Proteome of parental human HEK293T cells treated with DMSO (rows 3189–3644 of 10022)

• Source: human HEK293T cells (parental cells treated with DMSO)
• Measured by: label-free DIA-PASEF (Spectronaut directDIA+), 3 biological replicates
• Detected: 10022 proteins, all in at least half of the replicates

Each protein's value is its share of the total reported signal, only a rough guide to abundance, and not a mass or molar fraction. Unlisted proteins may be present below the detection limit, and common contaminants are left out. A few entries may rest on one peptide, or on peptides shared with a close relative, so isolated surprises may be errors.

• CDK5RAP3 [Q96JB5]: 42 ppm
• POLRMT [O00411]: 42 ppm
• PTGFRN [Q9P2B2]: 42 ppm
• FLAD1 [Q8NFF5]: 42 ppm
• PTK7 [Q13308]: 42 ppm
• HMGA2 [P52926]: 42 ppm
• PARVA [Q9NVD7]: 42 ppm
• KCTD15 [Q96SI1]: 42 ppm
• RRP9 [O43818]: 42 ppm
• ARIH1 [Q9Y4X5]: 42 ppm
• CTCF [P49711]: 41 ppm
• FTH1 [P02794]: 41 ppm
• KATNA1 [O75449]: 41 ppm
• RLIG1 [Q8N999]: 41 ppm
• KIF22 [Q14807]: 41 ppm
• ANLN [Q9NQW6]: 41 ppm
• ATP6AP2 [O75787]: 41 ppm
• RBM7 [Q9Y580]: 41 ppm
• ARFGAP3 [Q9NP61]: 41 ppm
• TMX4 [Q9H1E5]: 41 ppm
• TCF25 [Q9BQ70]: 41 ppm
• NELFB [Q8WX92]: 41 ppm
• THYN1 [Q9P016]: 41 ppm
• NUMB [P49757]: 41 ppm
• UTP3 [Q9NQZ2]: 41 ppm
• MCRIP1 [C9JLW8]: 41 ppm
• NPC1 [O15118]: 41 ppm
• CTU2 [Q2VPK5]: 41 ppm
• ADD2 [P35612]: 41 ppm
• SQLE [Q14534]: 41 ppm
• QTRT2 [Q9H974]: 41 ppm
• NDC80 [O14777]: 41 ppm
• ATAD2 [Q6PL18]: 41 ppm
• SATB2 [Q9UPW6]: 41 ppm
• CDC20 [Q12834]: 41 ppm
• CA8 [P35219]: 41 ppm
• NAA35 [Q5VZE5]: 41 ppm
• ARFGEF1 [Q9Y6D6]: 41 ppm
• UBE3C [Q15386]: 41 ppm
• BMS1 [Q14692]: 41 ppm
• STEAP3 [Q658P3]: 41 ppm
• SMARCD1 [Q96GM5]: 41 ppm
• TMEM65 [Q6PI78]: 41 ppm
• ADPGK [Q9BRR6]: 41 ppm
• ANKHD1 [Q8IWZ3]: 41 ppm
• CC2D1A [Q6P1N0]: 41 ppm
• SGPL1 [O95470]: 41 ppm
• ENSEMBL:ENSBTAP00000016046 – taurus) similar to fibulin-1 C isoform 1: 41 ppm
• RBBP5 [Q15291]: 41 ppm
• ARPIN [Q7Z6K5]: 41 ppm
• BABAM1 [Q9NWV8]: 41 ppm
• RWDD4 [Q6NW29]: 41 ppm
• ZFYVE1 [Q9HBF4]: 41 ppm
• NT5C2 [P49902]: 41 ppm
• PRPF39 [Q86UA1]: 41 ppm
• NOP9 [Q86U38]: 40 ppm
• BTAF1 [O14981]: 40 ppm
• DNAAF10 [Q96MX6]: 40 ppm
• GLE1 [Q53GS7]: 40 ppm
• PALLD [Q8WX93]: 40 ppm
• WDFY1 [Q8IWB7]: 40 ppm
• SCAMP1 [O15126]: 40 ppm
• ZNF768 [Q9H5H4]: 40 ppm
• WRNIP1 [Q96S55]: 40 ppm
• ATP5IF1 [Q9UII2]: 40 ppm
• ISCU [Q9H1K1]: 40 ppm
• SPAST [Q9UBP0]: 40 ppm
• C6orf89 [Q6UWU4]: 40 ppm
• COG5 [Q9UP83]: 40 ppm
• NRBP1 [Q9UHY1]: 40 ppm
• USP47 [Q96K76]: 40 ppm
• RDH14 [Q9HBH5]: 40 ppm
• ATF7IP [Q6VMQ6]: 40 ppm
• ABITRAM [Q9NX38]: 40 ppm
• GUK1 [Q16774]: 40 ppm
• ARID3B [Q8IVW6]: 40 ppm
• PEX11B [O96011]: 40 ppm
• MIEN1 [Q9BRT3]: 40 ppm
• PCLAF [Q15004]: 40 ppm
• BRD8 [Q9H0E9]: 40 ppm
• ATP2B4 [P23634]: 40 ppm
• LGMN [Q99538]: 40 ppm
• CHMP7 [Q8WUX9]: 40 ppm
• NTHL1 [P78549]: 40 ppm
• ASDURF [L0R819]: 40 ppm
• CHURC1 [Q8WUH1]: 40 ppm
• LAMC1 [P11047]: 40 ppm
• RABEPK [Q7Z6M1]: 40 ppm
• MAEA [Q7L5Y9]: 40 ppm
• GOLIM4 [O00461]: 40 ppm
• OTULIN [Q96BN8]: 40 ppm
• STRN4 [Q9NRL3]: 40 ppm
• THTPA [Q9BU02]: 40 ppm
• TKFC [Q3LXA3]: 40 ppm
• SEC61G [P60059]: 40 ppm
• PRC1 [O43663]: 40 ppm
• PLBD2 [Q8NHP8]: 40 ppm
• LPCAT3 [Q6P1A2]: 40 ppm
• TMUB1 [Q9BVT8]: 39 ppm
• SSR2 [P43308]: 39 ppm
• TMTC3 [Q6ZXV5]: 39 ppm
• VPS16 [Q9H269]: 39 ppm
• SNIP1 [Q8TAD8]: 39 ppm
• NUDCD3 [Q8IVD9]: 39 ppm
• FAM91A1 [Q658Y4]: 39 ppm
• WDR4 [P57081]: 39 ppm
• STX4 [Q12846]: 39 ppm
• TUBA3C/TUBA3D [P0DPH7]: 39 ppm
• PDK3 [Q15120]: 39 ppm
• DYNC2H1 [Q8NCM8]: 39 ppm
• UBE2Z [Q9H832]: 39 ppm
• ATG7 [O95352]: 39 ppm
• TOX4 [O94842]: 39 ppm
• FAM135A [Q9P2D6]: 39 ppm
• POLR3B [Q9NW08]: 39 ppm
• LEMD3 [Q9Y2U8]: 39 ppm
• AGPAT1 [Q99943]: 39 ppm
• ICMT [O60725]: 39 ppm
• WDR73 [Q6P4I2]: 39 ppm
• IKBKG [Q9Y6K9]: 39 ppm
• AK3 [Q9UIJ7]: 39 ppm
• SESN2 [P58004]: 39 ppm
• MAP3K4 [Q9Y6R4]: 39 ppm
• TMEM165 [Q9HC07]: 39 ppm
• DEGS1 [O15121]: 39 ppm
• SHMT1 [P34896]: 39 ppm
• DAB2 [P98082]: 39 ppm
• TSR3 [Q9UJK0]: 39 ppm
• PPAN [Q9NQ55]: 39 ppm
• CCS [O14618]: 39 ppm
• RCL1 [Q9Y2P8]: 39 ppm
• SPOUT1 [Q5T280]: 39 ppm
• ZNG1B [Q8IUF1]: 39 ppm
• CASP2 [P42575]: 39 ppm
• AARSD1 [Q9BTE6]: 38 ppm
• TBL1X [O60907]: 38 ppm
• RBM38 [Q9H0Z9]: 38 ppm
• DBT [P11182]: 38 ppm
• TRAPPC5 [Q8IUR0]: 38 ppm
• MRPS10 [P82664]: 38 ppm
• CEP55 [Q53EZ4]: 38 ppm
• GBA1 [P04062]: 38 ppm
• PPFIA1 [Q13136]: 38 ppm
• RBMS1 [P29558]: 38 ppm
• DNTTIP2 [Q5QJE6]: 38 ppm
• TIMELESS [Q9UNS1]: 38 ppm
• CTH [P32929]: 38 ppm
• RSF1 [Q96T23]: 38 ppm
• ORC2 [Q13416]: 38 ppm
• ZNF346 [Q9UL40]: 38 ppm
• GPN1 [Q9HCN4]: 38 ppm
• WAPL [Q7Z5K2]: 38 ppm
• COX7A2 [P14406]: 38 ppm
• DNAJC1 [Q96KC8]: 38 ppm
• SCAMP4 [Q969E2]: 38 ppm
• ADO [Q96SZ5]: 38 ppm
• TRNT1 [Q96Q11]: 38 ppm
• WIZ [O95785]: 38 ppm
• STAM2 [O75886]: 38 ppm
• STX5 [Q13190]: 38 ppm
• ZC3HC1 [Q86WB0]: 38 ppm
• USP48 [Q86UV5]: 38 ppm
• GABARAPL1 [Q9H0R8]: 38 ppm
• FNTB [P49356]: 38 ppm
• DOCK9 [Q9BZ29]: 38 ppm
• CBX4 [O00257]: 38 ppm
• SARS2 [Q9NP81]: 38 ppm
• ZMAT2 [Q96NC0]: 38 ppm
• TBC1D10B [Q4KMP7]: 38 ppm
• ETFDH [Q16134]: 38 ppm
• DDX10 [Q13206]: 38 ppm
• MAIP1 [Q8WWC4]: 38 ppm
• SFSWAP [Q12872]: 38 ppm
• TTK [P33981]: 38 ppm
• GTPBP10 [A4D1E9]: 38 ppm
• RPS6KA1 [Q15418]: 38 ppm
• MORC3 [Q14149]: 38 ppm
• UBE4B [O95155]: 38 ppm
• DPH1 [Q9BZG8]: 38 ppm
• OTUD6B [Q8N6M0]: 38 ppm
• SCAF11 [Q99590]: 38 ppm
• PAM16 [Q9Y3D7]: 37 ppm
• UQCC1 [Q9NVA1]: 37 ppm
• ARGLU1 [Q9NWB6]: 37 ppm
• UBE2R2 [Q712K3]: 37 ppm
• ELMO2 [Q96JJ3]: 37 ppm
• RPUSD3 [Q6P087]: 37 ppm
• AUH [Q13825]: 37 ppm
• CDC16 [Q13042]: 37 ppm
• ACADVL [P49748]: 37 ppm
• MRPL51 [Q4U2R6]: 37 ppm
• TIMMDC1 [Q9NPL8]: 37 ppm
• ESYT2 [A0FGR8]: 37 ppm
• PURB [Q96QR8]: 37 ppm
• SLBP [Q14493]: 37 ppm
• STK24 [Q9Y6E0]: 37 ppm
• PI4KB [Q9UBF8]: 37 ppm
• VPS11 [Q9H270]: 37 ppm
• CHID1 [Q9BWS9]: 37 ppm
• LEMD2 [Q8NC56]: 37 ppm
• CHMP6 [Q96FZ7]: 37 ppm
• DDX31 [Q9H8H2]: 37 ppm
• INTS1 [Q8N201]: 37 ppm
• HDHD2 [Q9H0R4]: 37 ppm
• BCKDK [O14874]: 37 ppm
• VPS28 [Q9UK41]: 37 ppm
• SYNJ2BP [P57105]: 37 ppm
• MED23 [Q9ULK4]: 37 ppm
• CDK12 [Q9NYV4]: 37 ppm
• TRMT2A [Q8IZ69]: 37 ppm
• NCAPH2 [Q6IBW4]: 37 ppm
• POLR3F [Q9H1D9]: 37 ppm
• TTC9C [Q8N5M4]: 37 ppm
• PIGT [Q969N2]: 37 ppm
• FDXR [P22570]: 37 ppm
• RMC1 [Q96DM3]: 37 ppm
• REFSEQ:XP_585019 – taurus) similar to afamin: 37 ppm
• PTRHD1 [Q6GMV3]: 37 ppm
• FKBP9 [O95302]: 37 ppm
• RNASEH2B [Q5TBB1]: 37 ppm
• RNASET2 [O00584]: 37 ppm
• RNF214 [Q8ND24]: 37 ppm
• AIDA [Q96BJ3]: 36 ppm
• TMEM14C [Q9P0S9]: 36 ppm
• NUB1 [Q9Y5A7]: 36 ppm
• ENSEMBL:ENSBTAP00000024466 – taurus) 44 kDa protein: 36 ppm
• ACTR8 [Q9H981]: 36 ppm
• KDM3A [Q9Y4C1]: 36 ppm
• FXN [Q16595]: 36 ppm
• POLB [P06746]: 36 ppm
• CDCA8 [Q53HL2]: 36 ppm
• AGO2 [Q9UKV8]: 36 ppm
• SEC11C [Q9BY50]: 36 ppm
• ARPP19 [P56211]: 36 ppm
• USP8 [P40818]: 36 ppm
• TMEM160 [Q9NX00]: 36 ppm
• KIF1A [Q12756]: 36 ppm
• LCMT2 [O60294]: 36 ppm
• TRIM11 [Q96F44]: 36 ppm
• SUV39H2 [Q9H5I1]: 36 ppm
• RBM5 [P52756]: 36 ppm
• EXOC5 [O00471]: 36 ppm
• DPP9 [Q86TI2]: 36 ppm
• NAA30 [Q147X3]: 36 ppm
• DCAF1 [Q9Y4B6]: 36 ppm
• IMP3 [Q9NV31]: 36 ppm
• CSNK1G3 [Q9Y6M4]: 36 ppm
• ENPP1 [P22413]: 36 ppm
• SNCA [P37840]: 36 ppm
• FKBPL [Q9UIM3]: 36 ppm
• UFSP2 [Q9NUQ7]: 36 ppm
• TONSL [Q96HA7]: 36 ppm
• POLR1F [Q3B726]: 36 ppm
• MBOAT7 [Q96N66]: 36 ppm
• CNOT9 [Q92600]: 36 ppm
• YEATS4 [O95619]: 36 ppm
• NAA20 [P61599]: 36 ppm
• MTOR [P42345]: 36 ppm
• RNF126 [Q9BV68]: 36 ppm
• SPAG7 [O75391]: 36 ppm
• NDUFB5 [O43674]: 36 ppm
• MFN1 [Q8IWA4]: 36 ppm
• RNASEH2C [Q8TDP1]: 36 ppm
• C11orf68 [Q9H3H3]: 36 ppm
• GLDC [P23378]: 36 ppm
• SUMO3 [P55854]: 36 ppm
• MAU2 [Q9Y6X3]: 36 ppm
• TRAM1 [Q15629]: 36 ppm
• ARRB2 [P32121]: 36 ppm
• ZCCHC3 [Q9NUD5]: 36 ppm
• UTP6 [Q9NYH9]: 36 ppm
• PHF3 [Q92576]: 35 ppm
• GTF2E2 [P29084]: 35 ppm
• MINPP1 [Q9UNW1]: 35 ppm
• DHODH [Q02127]: 35 ppm
• GRK6 [P43250]: 35 ppm
• DIDO1 [Q9BTC0]: 35 ppm
• GTF2H2 [Q13888]: 35 ppm
• PSME3IP1 [Q9GZU8]: 35 ppm
• LATS1 [O95835]: 35 ppm
• WASHC2A [Q641Q2]: 35 ppm
• ARAP1 [Q96P48]: 35 ppm
• TOPBP1 [Q92547]: 35 ppm
• ACOT8 [O14734]: 35 ppm
• GLRX5 [Q86SX6]: 35 ppm
• PPP2R5E [Q16537]: 35 ppm
• ANAPC2 [Q9UJX6]: 35 ppm
• METTL5 [Q9NRN9]: 35 ppm
• DHX40 [Q8IX18]: 35 ppm
• CREBBP [Q92793]: 35 ppm
• DOCK7 [Q96N67]: 35 ppm
• COA3 [Q9Y2R0]: 35 ppm
• POP4 [O95707]: 35 ppm
• ZC3H7B [Q9UGR2]: 35 ppm
• KNSTRN [Q9Y448]: 35 ppm
• MARS2 [Q96GW9]: 35 ppm
• GLB1 [P16278]: 35 ppm
• SMO [Q99835]: 35 ppm
• DVL1 [O14640]: 35 ppm
• ZIC2 [O95409]: 35 ppm
• LSM14B [Q9BX40]: 35 ppm
• DIAPH2 [O60879]: 35 ppm
• GEMIN6 [Q8WXD5]: 35 ppm
• OSBPL8 [Q9BZF1]: 35 ppm
• PCK2 [Q16822]: 35 ppm
• UBE2G1 [P62253]: 35 ppm
• WASF2 [Q9Y6W5]: 35 ppm
• USP16 [Q9Y5T5]: 35 ppm
• TARBP1 [Q13395]: 35 ppm
• MRPL20 [Q9BYC9]: 35 ppm
• MED15 [Q96RN5]: 35 ppm
• SMYD5 [Q6GMV2]: 35 ppm
• FLOT2 [Q14254]: 35 ppm
• ADAM10 [O14672]: 35 ppm
• NRF1 [Q16656]: 35 ppm
• MPV17L2 [Q567V2]: 35 ppm
• SLAIN2 [Q9P270]: 35 ppm
• GEMIN2 [O14893]: 35 ppm
• COG3 [Q96JB2]: 34 ppm
• HOMER1 [Q86YM7]: 34 ppm
• STAU2 [Q9NUL3]: 34 ppm
• PGBD1 [Q96JS3]: 34 ppm
• MCL1 [Q07820]: 34 ppm
• CDC42BPB [Q9Y5S2]: 34 ppm
• FKBP15 [Q5T1M5]: 34 ppm
• TMED8 [Q6PL24]: 34 ppm
• PHF10 [Q8WUB8]: 34 ppm
• ZC3H7A [Q8IWR0]: 34 ppm
• PHF8 [Q9UPP1]: 34 ppm
• PHKG2 [P15735]: 34 ppm
• NME7 [Q9Y5B8]: 34 ppm
• FASTKD2 [Q9NYY8]: 34 ppm
• RDH13 [Q8NBN7]: 34 ppm
• NME4 [O00746]: 34 ppm
• RIOK2 [Q9BVS4]: 34 ppm
• RIPK1 [Q13546]: 34 ppm
• IFT74 [Q96LB3]: 34 ppm
• GK [P32189]: 34 ppm
• EFL1 [Q7Z2Z2]: 34 ppm
• PDE4DIP [Q5VU43]: 34 ppm
• RBM15B [Q8NDT2]: 34 ppm
• STRIP1 [Q5VSL9]: 34 ppm
• SLC9A7 [Q96T83]: 34 ppm
• DYNLT3 [P51808]: 34 ppm
• CDCP1 [Q9H5V8]: 34 ppm
• C8orf82 [Q6P1X6]: 34 ppm
• CNOT7 [Q9UIV1]: 34 ppm
• DNAJC10 [Q8IXB1]: 34 ppm
• JUP [P14923]: 34 ppm
• QPRT [Q15274]: 34 ppm
• STARD7 [Q9NQZ5]: 34 ppm
• AAR2 [Q9Y312]: 34 ppm
• URM1 [Q9BTM9]: 34 ppm
• TPP1 [O14773]: 34 ppm
• FUCA1 [P04066]: 34 ppm
• NISCH [Q9Y2I1]: 34 ppm
• ARHGAP35 [Q9NRY4]: 34 ppm
• ASH2L [Q9UBL3]: 34 ppm
• HSDL1 [Q3SXM5]: 34 ppm
• SNF8 [Q96H20]: 34 ppm
• COX15 [Q7KZN9]: 34 ppm
• MYO1D [O94832]: 34 ppm
• BICD2 [Q8TD16]: 34 ppm
• COQ6 [Q9Y2Z9]: 34 ppm
• NF1 [P21359]: 34 ppm
• ABCB4 [P21439]: 34 ppm
• TRAPPC2/TRAPPC2B [P0DI81]: 34 ppm
• TPX2 [Q9ULW0]: 34 ppm
• SMYD3 [Q9H7B4]: 34 ppm
• CCZ1B/CCZ1 [P86790]: 34 ppm
• SIRT1 [Q96EB6]: 34 ppm
• COA7 [Q96BR5]: 34 ppm
• TMA16 [Q96EY4]: 34 ppm
• MVB12A [Q96EY5]: 34 ppm
• ASRGL1 [Q7L266]: 34 ppm
• KIF7 [Q2M1P5]: 34 ppm
• GINS2 [Q9Y248]: 34 ppm
• MYO5A [Q9Y4I1]: 33 ppm
• BRI3BP [Q8WY22]: 33 ppm
• MAPKAPK3 [Q16644]: 33 ppm
• ZZEF1 [O43149]: 33 ppm
• DMD [P11532]: 33 ppm
• NRM [Q8IXM6]: 33 ppm
• DNAJC21 [Q5F1R6]: 33 ppm
• M6PR [P20645]: 33 ppm
• KEAP1 [Q14145]: 33 ppm
• NDUFAF7 [Q7L592]: 33 ppm
• PSMD5 [Q16401]: 33 ppm
• MPRIP [Q6WCQ1]: 33 ppm
• PODXL [O00592]: 33 ppm
• XPO6 [Q96QU8]: 33 ppm
• BRAF [P15056]: 33 ppm
• PRKCA [P17252]: 33 ppm
• C1orf52 [Q8N6N3]: 33 ppm
• TDP2 [O95551]: 33 ppm
• OSBPL10 [Q9BXB5]: 33 ppm
• ATP13A1 [Q9HD20]: 33 ppm
• CCNT1 [O60563]: 33 ppm
• AGO1 [Q9UL18]: 33 ppm
• C17orf75 [Q9HAS0]: 33 ppm
• BUB1 [O43683]: 33 ppm
• ITSN2 [Q9NZM3]: 33 ppm
• OTUD5 [Q96G74]: 33 ppm
• HIP1 [O00291]: 33 ppm
• HECTD4 [Q9Y4D8]: 33 ppm
• SDC2 [P34741]: 33 ppm
• ACTR1B [P42025]: 33 ppm
• ANAPC5 [Q9UJX4]: 33 ppm
• GGA1 [Q9UJY5]: 33 ppm
• VPS51 [Q9UID3]: 33 ppm
• WDR41 [Q9HAD4]: 33 ppm
• GPX4 [P36969]: 33 ppm
• DPH2 [Q9BQC3]: 33 ppm
• CCNB2 [O95067]: 33 ppm
• VPS72 [Q15906]: 33 ppm
• DHX33 [Q9H6R0]: 33 ppm
• PEX7 [O00628]: 33 ppm
• EEFSEC [P57772]: 33 ppm
• FNBP4 [Q8N3X1]: 33 ppm
• TXN2 [Q99757]: 33 ppm
• SUGP1 [Q8IWZ8]: 33 ppm
• ZMYM4 [Q5VZL5]: 33 ppm
• CENPV [Q7Z7K6]: 33 ppm
• ATG9A [Q7Z3C6]: 33 ppm
• SPAG5 [Q96R06]: 33 ppm
• AASS [Q9UDR5]: 33 ppm
• MTMR2 [Q13614]: 33 ppm
• NAPG [Q99747]: 33 ppm
• AATF [Q9NY61]: 33 ppm
• KCTD3 [Q9Y597]: 33 ppm
• GNB4 [Q9HAV0]: 33 ppm
• SLC39A14 [Q15043]: 33 ppm
• RALB [P11234]: 33 ppm
• PRRC2B [Q5JSZ5]: 33 ppm
• MPZL1 [O95297]: 33 ppm
• GPRASP2 [Q96D09]: 33 ppm
• PPP6R1 [Q9UPN7]: 33 ppm
• ZFYVE16 [Q7Z3T8]: 33 ppm
• ZNF706 [Q9Y5V0]: 33 ppm
• SPTLC2 [O15270]: 33 ppm
• TRPC4/TRPC5 [Q9UBN4]: 33 ppm
• BRCC3 [P46736]: 32 ppm
• DDX28 [Q9NUL7]: 32 ppm
• XXYLT1 [Q8NBI6]: 32 ppm
• ORC6 [Q9Y5N6]: 32 ppm
• PDPR [Q8NCN5]: 32 ppm
• FBXL18 [Q96ME1]: 32 ppm
• MED27 [Q6P2C8]: 32 ppm
• PARD6B [Q9BYG5]: 32 ppm
• TBL1Y [Q9BQ87]: 32 ppm
• SPECC1L [Q69YQ0]: 32 ppm
• MEAF6 [Q9HAF1]: 32 ppm
• VMP1 [Q96GC9]: 32 ppm
• KIN [O60870]: 32 ppm
• WFS1 [O76024]: 32 ppm
• HERC2 [O95714]: 32 ppm